## Saccharomyces cerevisiae KEL2 Kelch repeat-containing protein 2 [P50090]

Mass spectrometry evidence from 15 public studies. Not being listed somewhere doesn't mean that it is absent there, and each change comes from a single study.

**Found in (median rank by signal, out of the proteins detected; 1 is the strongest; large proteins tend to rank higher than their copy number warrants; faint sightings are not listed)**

• cultured cells | #2000 of 3900 (12 studies, middle half 1700 to 2500)

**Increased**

• chromatin fraction of alpha-factor G1-arrested Saccharomyces cerevisiae cells; Zeocin vs untreated, in wild-type cells: 1.4-fold (n=3)

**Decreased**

• Saccharomyces cerevisiae cells; 2 h recovery vs YPE growth, wild type: 1.5-fold (n=3)

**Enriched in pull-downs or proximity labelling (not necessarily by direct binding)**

• streptavidin pull-downs of desthiobiotin-labeled proteins from Saccharomyces cerevisiae cells; DestniID-Odc1 proximity labeling vs empty-vector control: quantified only in DestniID-Odc1 (n=3)

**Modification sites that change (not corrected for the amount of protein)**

• S475 and/or S478 phosphorylation (P50090): Saccharomyces cerevisiae wild-type cells grown in synthetic dextrose complete medium; nitrogen starvation vs exponential growth, wild type: 1.6-fold higher (n=6)
• S509 phosphorylation (P50090): Saccharomyces cerevisiae wild-type cells grown in synthetic dextrose complete medium; nitrogen starvation vs exponential growth, wild type: 2-fold lower (n=6)
• S531 phosphorylation (P50090): Saccharomyces cerevisiae wild-type cells grown in synthetic dextrose complete medium; nitrogen starvation vs exponential growth, wild type: 2.1-fold higher (n=6)